## Twf1, Twinfilin-1, Rattus norvegicus

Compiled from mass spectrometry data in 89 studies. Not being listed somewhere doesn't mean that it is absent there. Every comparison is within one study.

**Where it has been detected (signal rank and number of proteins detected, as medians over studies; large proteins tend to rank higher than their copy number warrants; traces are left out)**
- oligodendrocyte precursor cells: rank 530 of 3400 (1 study)
- cerebellum molecular layer: rank 660 of 5100 (1 study)
- Sertoli cells: rank 620 of 4400 (1 study)
- cerebellar white matter: rank 670 of 4900 (1 study)
- INS-1E cells: rank 830 of 6300 (2 studies, 690 to 980)
- INS-1 832/13 cells: rank 640 of 3200 (1 study)
- bone marrow mesenchymal stromal cells: rank 970 of 7300 (1 study)
- cultured neuronal cells: rank 930 of 6300 (1 study)
- lateral septum: rank 740 of 3800 (1 study)
- kidney: rank 760 of 4000 (6 studies, 650 to 970)
- prostate: rank 790 of 3900 (1 study)
- INS-1 cells: rank 910 of 5000 (1 study)
- spinal cord: rank 970 of 5500 (4 studies, 730 to 2500)
- colon: rank 560 of 1800 (1 study)
- NR8383 cells: rank 800 of 3700 (2 studies, 550 to 1000)
- lung: rank 940 of 5100 (3 studies, 810 to 1200)
- submandibular gland: rank 930 of 4700 (1 study)
- glomerulus: rank 1100 of 6200 (1 study)
- kidney tubules: rank 1100 of 5900 (1 study)
- urine: rank 610 of 1900 (1 study)
- PC12 cells: rank 880 of 3600 (3 studies, 340 to 1100)
- trigeminal ganglion: rank 1000 of 4800 (1 study)
- spermatocytes: rank 980 of 4300 (1 study)
- spermatids: rank 1000 of 4200 (1 study)
- spleen: rank 800 of 2600 (1 study)
- NR8383 macrophages: rank 580 of 1300 (1 study)
- heart primordium: rank 1400 of 7200 (1 study)
- testis: rank 920 of 3000 (4 studies, 820 to 1200)
- C6 cells: rank 640 of 1300 (1 study)
- cardiomyocyte-neuron co-culture: rank 880 of 2500 (1 study)
- astrocytes: rank 840 of 2200 (2 studies, 500 to 1200)
- cochlea: rank 810 of 2000 (1 study)
- medial prefrontal cortex: rank 1200 of 4500 (1 study)
- cardiac fibroblasts: rank 1000 of 2800 (1 study)
- nucleus accumbens: rank 1500 of 5900 (2 studies, 870 to 2100)
- hippocampus: rank 1300 of 4600 (8 studies, middle half 920 to 1500)
- muscle: rank 750 of 1400 (1 study)
- neurointermediate lobe of pituitary: rank 1800 of 7400 (2 studies, 1700 to 1800)
- primitive heart tube: rank 1800 of 7100 (1 study)
- RCS cells: rank 1200 of 3400 (1 study)
- liver: rank 1200 of 3300 (12 studies, middle half 1100 to 1400)
- brain: rank 1200 of 3300 (8 studies, middle half 1100 to 1700)
- cerebral cortex: rank 1400 of 3900 (1 study)
- atrial cardiomyocytes: rank 1500 of 4400 (1 study)
- medial amygdala: rank 1600 of 4500 (1 study)
- cortical neurons: rank 1400 of 3300 (2 studies, 710 to 2100)
- thymus: rank 1700 of 3800 (1 study)
- neocortex: rank 1600 of 3300 (1 study)
- left atrium: rank 2100 of 5600 (1 study)
- heart ventricle: rank 1300 of 2100 (1 study)
- frontal cortex: rank 2200 of 5800 (2 studies, 1800 to 2600)
- cardiomyocytes: rank 1900 of 4000 (3 studies, 1300 to 2300)
- right atrium: rank 2300 of 5700 (1 study)
- right ventricle: rank 2300 of 5300 (1 study)
- ovary: rank 1500 of 2400 (1 study)
- primary hepatocytes: rank 1500 of 2200 (1 study)
- skeletal muscle: rank 2000 of 3400 (1 study)
- left ventricle: rank 2600 of 5400 (1 study)
- heart left ventricle: rank 2200 of 3300 (3 studies, 2000 to 2200)
- heart: rank 2600 of 4500 (6 studies, 2000 to 3300)

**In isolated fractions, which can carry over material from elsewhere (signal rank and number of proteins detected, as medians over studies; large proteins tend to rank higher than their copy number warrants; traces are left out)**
- cultured neuronal cells, culture medium: rank 190 of 2900 (1 study)
- INS-1E cells, cytoplasm: rank 410 of 6800 (1 study)
- PC12 cells, culture medium: rank 350 of 1600 (2 studies, 300 to 410)
- outer renal cortex, depleted of abundant proteins: rank 430 of 1500 (1 study)
- juxtamedullary renal cortex, depleted of abundant proteins: rank 440 of 1500 (1 study)
- INS-1E cells, nucleus: rank 2000 of 9300 (1 study)

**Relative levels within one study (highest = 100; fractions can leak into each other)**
- kidney 100, testis 67, lung 62, spleen 56, down to heart 9
- kidney 100, testis 61, lung 59, skeletal muscle 27
- fractions of INS-1E cells: cytoplasm 100, whole 26, nucleus 12, membranes 1

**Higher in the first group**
- Tbx18 transduction vs GFP transduction — neonatal rat ventricular myocytes in culture — 1.7-fold (n=5)
- cryoapplication spinal cord injury site vs intact (15 h) — spinal cord of adult Sprague-Dawley rats — 1.6-fold (n=2)

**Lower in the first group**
- 3 days of differentiation vs undifferentiated myoblasts — membrane-enriched fraction of rat L6 myoblast cell line differentiated into myotubes — 1.7-fold (n=3)
- 7-day myotubes vs undifferentiated myoblasts — membrane-enriched fraction of rat L6 myoblast cell line differentiated into myotubes — 1.8-fold (n=3)

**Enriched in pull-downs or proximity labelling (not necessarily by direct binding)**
- AKAP2 immunoprecipitation vs control IgG — anti-AKAP2 immunoprecipitations from primary rat cardiac fibroblasts — 3.3-fold (n=3)

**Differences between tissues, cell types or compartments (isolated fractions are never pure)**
- cardiac fibroblasts vs cardiomyocytes — Rattus norvegicus — 1.6-fold higher (n=3)
- cytoplasm vs total lysate — Rattus norvegicus INS-1E cells — 2.7-fold higher (n=3)
- membrane fraction vs total lysate — Rattus norvegicus INS-1E cells — 26-fold lower (n=3)
- nucleus vs total lysate — Rattus norvegicus INS-1E cells — 2.2-fold lower (n=3)
- kidney vs liver — Rattus norvegicus — 2-fold higher (n=3)
- lung vs kidney — Rattus norvegicus — 1.8-fold lower (n=4)
- leg muscle vs kidney — Rattus norvegicus — 3.4-fold lower (n=4)
- testis vs liver, both fresh frozen — Rattus norvegicus — 1.6-fold higher (n=4)
- testis vs kidney — Rattus norvegicus — 1.6-fold lower (n=4)
- testis vs liver — Rattus norvegicus — 1.6-fold higher (n=3)